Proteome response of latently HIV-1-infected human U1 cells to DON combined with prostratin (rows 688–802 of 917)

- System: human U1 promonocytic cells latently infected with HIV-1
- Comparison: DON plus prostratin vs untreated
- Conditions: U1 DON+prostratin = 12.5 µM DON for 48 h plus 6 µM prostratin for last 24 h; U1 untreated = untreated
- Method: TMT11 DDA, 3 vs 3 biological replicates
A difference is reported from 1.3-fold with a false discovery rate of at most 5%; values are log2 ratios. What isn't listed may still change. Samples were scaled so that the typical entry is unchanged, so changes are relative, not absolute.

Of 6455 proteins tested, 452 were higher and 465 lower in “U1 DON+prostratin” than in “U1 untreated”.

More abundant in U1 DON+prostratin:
{"gene": "BAG3", "accession": "O95817", "protein_name": "BAG family molecular chaperone regulator 3", "log2_fold_change": "+0.4", "replicates_agreeing": "3/3", "q": 0.003}
{"gene": "WDR81", "accession": "Q562E7", "protein_name": "WD repeat-containing protein 81", "log2_fold_change": "+0.4", "replicates_agreeing": "3/3", "q": 0.01}
{"gene": "ANXA2", "accession": "P07355", "protein_name": "Annexin A2", "log2_fold_change": "+0.4", "replicates_agreeing": "3/3", "q": 0.0002}
{"gene": "PER3", "accession": "P56645", "protein_name": "Period circadian protein homolog 3", "log2_fold_change": "+0.4", "replicates_agreeing": "3/3", "q": 0.02}
{"gene": "AMPD3", "accession": "Q01432", "protein_name": "AMP deaminase 3", "log2_fold_change": "+0.4", "replicates_agreeing": "3/3", "q": 0.006}
{"gene": "KBTBD8", "accession": "Q8NFY9", "protein_name": "Kelch repeat and BTB domain-containing protein 8", "log2_fold_change": "+0.4", "replicates_agreeing": "3/3", "q": 0.01}
{"gene": "TK1", "accession": "P04183", "protein_name": "Thymidine kinase, cytosolic", "log2_fold_change": "+0.4", "replicates_agreeing": "3/3", "q": 0.001}
{"gene": "ARHGAP18", "accession": "Q8N392", "protein_name": "Rho GTPase-activating protein 18", "log2_fold_change": "+0.4", "replicates_agreeing": "3/3", "q": 0.003}
{"gene": "LRRIQ1", "accession": "Q96JM4", "protein_name": "Leucine-rich repeat- and IQ domain-containing protein 1", "log2_fold_change": "+0.4", "replicates_agreeing": "3/3", "q": 0.05}
{"gene": "ARIH1", "accession": "Q9Y4X5", "protein_name": "E3 ubiquitin-protein ligase ARIH1", "log2_fold_change": "+0.4", "replicates_agreeing": "3/3", "q": 0.001}
{"gene": "ZYX", "accession": "Q15942", "protein_name": "Zyxin", "log2_fold_change": "+0.4", "replicates_agreeing": "3/3", "q": 0.0003}
{"gene": "INCENP", "accession": "Q9NQS7", "protein_name": "Inner centromere protein", "log2_fold_change": "+0.4", "replicates_agreeing": "3/3", "q": 0.03}
{"gene": "TOR1A", "accession": "O14656", "protein_name": "Torsin-1A", "log2_fold_change": "+0.4", "replicates_agreeing": "3/3", "q": 0.008}
{"gene": "CD53", "accession": "P19397", "protein_name": "Leukocyte surface antigen CD53", "log2_fold_change": "+0.4", "replicates_agreeing": "3/3", "q": 0.03}
{"gene": "CHMP1B", "accession": "Q7LBR1", "protein_name": "Charged multivesicular body protein 1b", "log2_fold_change": "+0.4", "replicates_agreeing": "3/3", "q": 0.001}
{"gene": "GPD2", "accession": "P43304", "protein_name": "Glycerol-3-phosphate dehydrogenase, mitochondrial", "log2_fold_change": "+0.4", "replicates_agreeing": "3/3", "q": 0.003}
{"gene": "RPN2", "accession": "P04844", "protein_name": "Dolichyl-diphosphooligosaccharide--protein glycosyltransferase subunit 2", "log2_fold_change": "+0.4", "replicates_agreeing": "3/3", "q": 0.0005}
{"gene": "SMARCA5", "accession": "O60264", "protein_name": "SWI/SNF-related matrix-associated actin-dependent regulator of chromatin subfamily A member 5", "log2_fold_change": "+0.4", "replicates_agreeing": "3/3", "q": 0.004}
{"gene": "TMEM263", "accession": "Q8WUH6", "protein_name": "Transmembrane protein 263", "log2_fold_change": "+0.4", "replicates_agreeing": "3/3", "q": 0.03}
{"gene": "PEX13", "accession": "Q92968", "protein_name": "Peroxisomal membrane protein PEX13", "log2_fold_change": "+0.4", "replicates_agreeing": "2/2", "q": 0.04}
{"gene": "SELENOH", "accession": "Q8IZQ5", "protein_name": "Selenoprotein H", "log2_fold_change": "+0.4", "replicates_agreeing": "3/3", "q": 0.02}
{"gene": "CD69", "accession": "Q07108", "protein_name": "Early activation antigen CD69", "log2_fold_change": "+0.4", "replicates_agreeing": "3/3", "q": 0.03}
{"gene": "BIN2", "accession": "Q9UBW5", "protein_name": "Bridging integrator 2", "log2_fold_change": "+0.4", "replicates_agreeing": "3/3", "q": 0.0003}
{"gene": "GPNMB", "accession": "Q14956", "protein_name": "Transmembrane glycoprotein NMB", "log2_fold_change": "+0.4", "replicates_agreeing": "3/3", "q": 0.0006}
{"gene": "PAFAH2", "accession": "Q99487", "protein_name": "Platelet-activating factor acetylhydrolase 2, cytoplasmic", "log2_fold_change": "+0.4", "replicates_agreeing": "3/3", "q": 0.03}
{"gene": "NIBAN1", "accession": "Q9BZQ8", "protein_name": "Protein Niban 1", "log2_fold_change": "+0.4", "replicates_agreeing": "3/3", "q": 0.0007}
{"gene": "SEC11A", "accession": "P67812", "protein_name": "Signal peptidase complex catalytic subunit SEC11A", "log2_fold_change": "+0.4", "replicates_agreeing": "3/3", "q": 0.006}
{"gene": "MAP1LC3B", "accession": "Q9GZQ8", "protein_name": "Microtubule-associated protein 1 light chain 3 beta", "log2_fold_change": "+0.4", "replicates_agreeing": "3/3", "q": 0.02}
{"gene": "SLC35B2", "accession": "Q8TB61", "protein_name": "Adenosine 3'-phospho 5'-phosphosulfate transporter 1", "log2_fold_change": "+0.4", "replicates_agreeing": "3/3", "q": 0.001}
{"gene": "RAB21", "accession": "Q9UL25", "protein_name": "Ras-related protein Rab-21", "log2_fold_change": "+0.4", "replicates_agreeing": "3/3", "q": 0.002}
{"gene": "ALG6", "accession": "Q9Y672", "protein_name": "Dolichyl pyrophosphate Man9GlcNAc2 alpha-1,3-glucosyltransferase", "log2_fold_change": "+0.4", "replicates_agreeing": "2/2", "q": 0.03}
{"gene": "ABHD6", "accession": "Q9BV23", "protein_name": "Monoacylglycerol lipase ABHD6", "log2_fold_change": "+0.4", "replicates_agreeing": "3/3", "q": 0.03}
{"gene": "PCBD2", "accession": "Q9H0N5", "protein_name": "Pterin-4-alpha-carbinolamine dehydratase 2", "log2_fold_change": "+0.4", "replicates_agreeing": "3/3", "q": 0.04}
{"gene": "USP11", "accession": "P51784", "protein_name": "Ubiquitin carboxyl-terminal hydrolase 11", "log2_fold_change": "+0.4", "replicates_agreeing": "3/3", "q": 0.006}
{"gene": "LMAN1", "accession": "P49257", "protein_name": "Protein ERGIC-53", "log2_fold_change": "+0.4", "replicates_agreeing": "3/3", "q": 0.0003}
{"gene": "PDS5B", "accession": "Q9NTI5", "protein_name": "Sister chromatid cohesion protein PDS5 homolog B", "log2_fold_change": "+0.4", "replicates_agreeing": "3/3", "q": 0.001}
{"gene": "MGST2", "accession": "Q99735", "protein_name": "Microsomal glutathione S-transferase 2", "log2_fold_change": "+0.4", "replicates_agreeing": "3/3", "q": 0.002}
{"gene": "KIF3A", "accession": "Q9Y496", "protein_name": "Kinesin-like protein KIF3A", "log2_fold_change": "+0.4", "replicates_agreeing": "3/3", "q": 0.008}
{"gene": "RAB2B", "accession": "Q8WUD1", "protein_name": "Ras-related protein Rab-2B", "log2_fold_change": "+0.4", "replicates_agreeing": "3/3", "q": 0.03}
{"gene": "FAAH", "accession": "O00519", "protein_name": "Fatty-acid amide hydrolase 1", "log2_fold_change": "+0.4", "replicates_agreeing": "3/3", "q": 0.01}
{"gene": "STX12", "accession": "Q86Y82", "protein_name": "Syntaxin-12", "log2_fold_change": "+0.4", "replicates_agreeing": "3/3", "q": 0.002}
{"gene": "MBD2", "accession": "Q9UBB5", "protein_name": "Methyl-CpG-binding domain protein 2", "log2_fold_change": "+0.4", "replicates_agreeing": "3/3", "q": 0.002}
{"gene": "TNFAIP2", "accession": "Q03169", "protein_name": "Tumor necrosis factor alpha-induced protein 2", "log2_fold_change": "+0.4", "replicates_agreeing": "3/3", "q": 0.004}
{"gene": "RAB22A", "accession": "Q9UL26", "protein_name": "Ras-related protein Rab-22A", "log2_fold_change": "+0.4", "replicates_agreeing": "3/3", "q": 0.02}
{"gene": "FHL3", "accession": "Q13643", "protein_name": "Four and a half LIM domains protein 3", "log2_fold_change": "+0.4", "replicates_agreeing": "3/3", "q": 0.001}
{"gene": "MLEC", "accession": "Q14165", "protein_name": "Malectin", "log2_fold_change": "+0.4", "replicates_agreeing": "3/3", "q": 0.001}
{"gene": "HP1BP3", "accession": "Q5SSJ5", "protein_name": "Heterochromatin protein 1-binding protein 3", "log2_fold_change": "+0.4", "replicates_agreeing": "3/3", "q": 0.005}
{"gene": "DYNC1LI2", "accession": "O43237", "protein_name": "Cytoplasmic dynein 1 light intermediate chain 2", "log2_fold_change": "+0.4", "replicates_agreeing": "3/3", "q": 0.03}
{"gene": "LRRC8A", "accession": "Q8IWT6", "protein_name": "Volume-regulated anion channel subunit LRRC8A", "log2_fold_change": "+0.4", "replicates_agreeing": "3/3", "q": 0.008}
{"gene": "SLC4A2", "accession": "P04920", "protein_name": "Anion exchange protein 2", "log2_fold_change": "+0.4", "replicates_agreeing": "3/3", "q": 0.003}
{"gene": "RDH11", "accession": "Q8TC12", "protein_name": "Retinol dehydrogenase 11", "log2_fold_change": "+0.4", "replicates_agreeing": "3/3", "q": 0.0006}
{"gene": "DYNLL2", "accession": "Q96FJ2", "protein_name": "Dynein light chain 2, cytoplasmic", "log2_fold_change": "+0.4", "replicates_agreeing": "3/3", "q": 0.002}
{"gene": "ARL2BP", "accession": "Q9Y2Y0", "protein_name": "ADP-ribosylation factor-like protein 2-binding protein", "log2_fold_change": "+0.4", "replicates_agreeing": "3/3", "q": 0.02}
{"gene": "MORF4L2", "accession": "Q15014", "protein_name": "Mortality factor 4-like protein 2", "log2_fold_change": "+0.4", "replicates_agreeing": "3/3", "q": 0.02}
{"gene": "GSN", "accession": "P06396", "protein_name": "Gelsolin", "log2_fold_change": "+0.4", "replicates_agreeing": "3/3", "q": 0.003}
{"gene": "CHMP2A", "accession": "O43633", "protein_name": "Charged multivesicular body protein 2a", "log2_fold_change": "+0.4", "replicates_agreeing": "3/3", "q": 0.001}
{"gene": "NRM", "accession": "Q8IXM6", "protein_name": "Nurim", "log2_fold_change": "+0.4", "replicates_agreeing": "3/3", "q": 0.04}
{"gene": "DHCR24", "accession": "Q15392", "protein_name": "Delta(24)-sterol reductase", "log2_fold_change": "+0.4", "replicates_agreeing": "3/3", "q": 0.002}

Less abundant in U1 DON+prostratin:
{"gene": "KIAA0930", "accession": "Q6ICG6", "name": "Uncharacterized protein KIAA0930", "log2_fold_change": -0.5, "replicates_agreeing": "3/3", "q": 0.004}
{"gene": "SLC16A3", "accession": "O15427", "name": "Monocarboxylate transporter 4", "log2_fold_change": -0.5, "replicates_agreeing": "3/3", "q": 0.0004}
{"gene": "CCDC167", "accession": "Q9P0B6", "name": "Coiled-coil domain-containing protein 167", "log2_fold_change": -0.5, "replicates_agreeing": "3/3", "q": 0.009}
{"gene": "IRAK3", "accession": "Q9Y616", "name": "Interleukin-1 receptor-associated kinase 3", "log2_fold_change": -0.5, "replicates_agreeing": "3/3", "q": 0.04}
{"gene": "GRSF1", "accession": "Q12849", "name": "G-rich sequence factor 1", "log2_fold_change": -0.5, "replicates_agreeing": "3/3", "q": 0.003}
{"gene": "WDR43", "accession": "Q15061", "name": "WD repeat-containing protein 43", "log2_fold_change": -0.5, "replicates_agreeing": "3/3", "q": 0.0002}
{"gene": "CHCHD2", "accession": "Q9Y6H1", "name": "Coiled-coil-helix-coiled-coil-helix domain-containing protein 2", "log2_fold_change": -0.5, "replicates_agreeing": "3/3", "q": 0.0007}
{"gene": "TXNDC9", "accession": "O14530", "name": "Thioredoxin domain-containing protein 9", "log2_fold_change": -0.5, "replicates_agreeing": "3/3", "q": 0.0005}
{"gene": "NCL", "accession": "P19338", "name": "Nucleolin", "log2_fold_change": -0.5, "replicates_agreeing": "3/3", "q": 0.0007}
{"gene": "HNRNPA2B1", "accession": "P22626", "name": "Heterogeneous nuclear ribonucleoproteins A2/B1", "log2_fold_change": -0.5, "replicates_agreeing": "3/3", "q": 0.0009}
{"gene": "HAX1", "accession": "O00165", "name": "HCLS1-associated protein X-1", "log2_fold_change": -0.5, "replicates_agreeing": "3/3", "q": 0.003}
{"gene": "MRPL39", "accession": "Q9NYK5", "name": "Large ribosomal subunit protein mL39", "log2_fold_change": -0.5, "replicates_agreeing": "3/3", "q": 0.0004}
{"gene": "NDUFS6", "accession": "O75380", "name": "NADH dehydrogenase [ubiquinone] iron-sulfur protein 6, mitochondrial", "log2_fold_change": -0.4, "replicates_agreeing": "3/3", "q": 0.0005}
{"gene": "HECTD1", "accession": "Q9ULT8", "name": "E3 ubiquitin-protein ligase HECTD1", "log2_fold_change": -0.4, "replicates_agreeing": "3/3", "q": 0.0007}
{"gene": "PCBP3", "accession": "P57721", "name": "Poly(rC)-binding protein 3", "log2_fold_change": -0.4, "replicates_agreeing": "3/3", "q": 0.005}
{"gene": "PDCD5", "accession": "O14737", "name": "Programmed cell death protein 5", "log2_fold_change": -0.4, "replicates_agreeing": "3/3", "q": 0.0002}
{"gene": "TWSG1", "accession": "Q9GZX9", "name": "Twisted gastrulation protein homolog 1", "log2_fold_change": -0.4, "replicates_agreeing": "3/3", "q": 0.007}
{"gene": "CELF1", "accession": "Q92879", "name": "CUGBP Elav-like family member 1", "log2_fold_change": -0.4, "replicates_agreeing": "3/3", "q": 0.001}
{"gene": "CD99", "accession": "P14209", "name": "CD99 antigen", "log2_fold_change": -0.4, "replicates_agreeing": "3/3", "q": 0.0009}
{"gene": "RPSA", "accession": "P08865", "name": "Small ribosomal subunit protein uS2", "log2_fold_change": -0.4, "replicates_agreeing": "3/3", "q": 0.0005}
{"gene": "RPL10", "accession": "P27635", "name": "Large ribosomal subunit protein uL16", "log2_fold_change": -0.4, "replicates_agreeing": "3/3", "q": 0.0003}
{"gene": "EIF4B", "accession": "P23588", "name": "Eukaryotic translation initiation factor 4B", "log2_fold_change": -0.4, "replicates_agreeing": "3/3", "q": 0.0002}
{"gene": "PDCD11", "accession": "Q14690", "name": "Protein RRP5 homolog", "log2_fold_change": -0.4, "replicates_agreeing": "3/3", "q": 0.003}
{"gene": "HIGD2A", "accession": "Q9BW72", "name": "HIG1 domain family member 2A, mitochondrial", "log2_fold_change": -0.4, "replicates_agreeing": "2/2", "q": 0.01}
{"gene": "TBL1XR1", "accession": "Q9BZK7", "name": "F-box-like/WD repeat-containing protein TBL1XR1", "log2_fold_change": -0.4, "replicates_agreeing": "3/3", "q": 0.0004}
{"gene": "BRD2", "accession": "P25440", "name": "Bromodomain-containing protein 2", "log2_fold_change": -0.4, "replicates_agreeing": "3/3", "q": 0.0009}
{"gene": "UQCR10", "accession": "Q9UDW1", "name": "Cytochrome b-c1 complex subunit 9", "log2_fold_change": -0.4, "replicates_agreeing": "3/3", "q": 0.01}
{"gene": "SHKBP1", "accession": "Q8TBC3", "name": "SH3KBP1-binding protein 1", "log2_fold_change": -0.4, "replicates_agreeing": "3/3", "q": 0.006}
{"gene": "GTSF1", "accession": "Q8WW33", "name": "Gametocyte-specific factor 1", "log2_fold_change": -0.4, "replicates_agreeing": "3/3", "q": 0.002}
{"gene": "RPS16", "accession": "P62249", "name": "Small ribosomal subunit protein uS9", "log2_fold_change": -0.4, "replicates_agreeing": "3/3", "q": 0.002}
{"gene": "FPGS", "accession": "Q05932", "name": "Folylpolyglutamate synthase, mitochondrial", "log2_fold_change": -0.4, "replicates_agreeing": "3/3", "q": 0.01}
{"gene": "LIN7C", "accession": "Q9NUP9", "name": "Protein lin-7 homolog C", "log2_fold_change": -0.4, "replicates_agreeing": "3/3", "q": 0.005}
{"gene": "INF2", "accession": "Q27J81", "name": "Inverted formin-2", "log2_fold_change": -0.4, "replicates_agreeing": "3/3", "q": 0.002}
{"gene": "LIMD1", "accession": "Q9UGP4", "name": "LIM domain-containing protein 1", "log2_fold_change": -0.4, "replicates_agreeing": "3/3", "q": 0.002}
{"gene": "KDM3B", "accession": "Q7LBC6", "name": "Lysine-specific demethylase 3B", "log2_fold_change": -0.4, "replicates_agreeing": "3/3", "q": 0.0003}
{"gene": "VDAC1", "accession": "P21796", "name": "Non-selective voltage-gated ion channel VDAC1", "log2_fold_change": -0.4, "replicates_agreeing": "3/3", "q": 0.007}
{"gene": "GLRX3", "accession": "O76003", "name": "Glutaredoxin-3", "log2_fold_change": -0.4, "replicates_agreeing": "3/3", "q": 0.0004}
{"gene": "HNRNPDL", "accession": "O14979", "name": "Heterogeneous nuclear ribonucleoprotein D-like", "log2_fold_change": -0.4, "replicates_agreeing": "3/3", "q": 0.0003}
{"gene": "RPL30", "accession": "P62888", "name": "Large ribosomal subunit protein eL30", "log2_fold_change": -0.4, "replicates_agreeing": "3/3", "q": 0.0005}
{"gene": "PLOD1", "accession": "Q02809", "name": "Procollagen-lysine,2-oxoglutarate 5-dioxygenase 1", "log2_fold_change": -0.4, "replicates_agreeing": "3/3", "q": 0.002}
{"gene": "FKBP4", "accession": "Q02790", "name": "Peptidyl-prolyl cis-trans isomerase FKBP4", "log2_fold_change": -0.4, "replicates_agreeing": "3/3", "q": 0.0003}
{"gene": "NAGLU", "accession": "P54802", "name": "Alpha-N-acetylglucosaminidase", "log2_fold_change": -0.4, "replicates_agreeing": "3/3", "q": 0.04}
{"gene": "REEP5", "accession": "Q00765", "name": "Receptor expression-enhancing protein 5", "log2_fold_change": -0.4, "replicates_agreeing": "3/3", "q": 0.0005}
{"gene": "CCDC117", "accession": "Q8IWD4", "name": "Coiled-coil domain-containing protein 117", "log2_fold_change": -0.4, "replicates_agreeing": "3/3", "q": 0.005}
{"gene": "RPS9", "accession": "P46781", "name": "Small ribosomal subunit protein uS4", "log2_fold_change": -0.4, "replicates_agreeing": "3/3", "q": 0.0009}
{"gene": "LSM2", "accession": "Q9Y333", "name": "U6 snRNA-associated Sm-like protein LSm2", "log2_fold_change": -0.4, "replicates_agreeing": "3/3", "q": 0.002}
{"gene": "DTNBP1", "accession": "Q96EV8", "name": "Dysbindin", "log2_fold_change": -0.4, "replicates_agreeing": "3/3", "q": 0.04}
{"gene": "PDSS1", "accession": "Q5T2R2", "name": "All trans-polyprenyl-diphosphate synthase PDSS1", "log2_fold_change": -0.4, "replicates_agreeing": "3/3", "q": 0.02}
{"gene": "RBM19", "accession": "Q9Y4C8", "name": "Probable RNA-binding protein 19", "log2_fold_change": -0.4, "replicates_agreeing": "3/3", "q": 0.0009}
{"gene": "SRPK1", "accession": "Q96SB4", "name": "SRSF protein kinase 1", "log2_fold_change": -0.4, "replicates_agreeing": "3/3", "q": 0.0005}
{"gene": "CSDE1", "accession": "O75534", "name": "Cold shock domain-containing protein E1", "log2_fold_change": -0.4, "replicates_agreeing": "3/3", "q": 0.0003}
{"gene": "VARS2", "accession": "Q5ST30", "name": "Valine--tRNA ligase, mitochondrial", "log2_fold_change": -0.4, "replicates_agreeing": "3/3", "q": 0.003}
{"gene": "ATXN10", "accession": "Q9UBB4", "name": "Ataxin-10", "log2_fold_change": -0.4, "replicates_agreeing": "3/3", "q": 0.0005}
{"gene": "MRTO4", "accession": "Q9UKD2", "name": "mRNA turnover protein 4 homolog", "log2_fold_change": -0.4, "replicates_agreeing": "3/3", "q": 0.0009}
{"gene": "SATB1", "accession": "Q01826", "name": "DNA-binding protein SATB1", "log2_fold_change": -0.4, "replicates_agreeing": "3/3", "q": 0.0003}
{"gene": "DCAF8", "accession": "Q5TAQ9", "name": "DDB1- and CUL4-associated factor 8", "log2_fold_change": -0.4, "replicates_agreeing": "3/3", "q": 0.005}
{"gene": "PLIN3", "accession": "O60664", "name": "Perilipin-3", "log2_fold_change": -0.4, "replicates_agreeing": "3/3", "q": 0.0007}